Title: Toxoplasma gondii TGGT1_263440, Ribosome biogenesis protein NOP53

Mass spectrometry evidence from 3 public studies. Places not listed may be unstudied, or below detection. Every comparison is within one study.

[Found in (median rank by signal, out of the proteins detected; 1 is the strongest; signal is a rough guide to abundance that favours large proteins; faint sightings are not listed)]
- tachyzoites; rank 1600 of 4800 (2 studies, 1400 to 1700)
- cultured cells; rank 1700 of 2600 (1 study)

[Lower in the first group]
- iron depletion (deferoxamine) vs control — Toxoplasma gondii GT1 tachyzoites purified from infected human foreskin fibroblast cultures — 2.2× (n=3)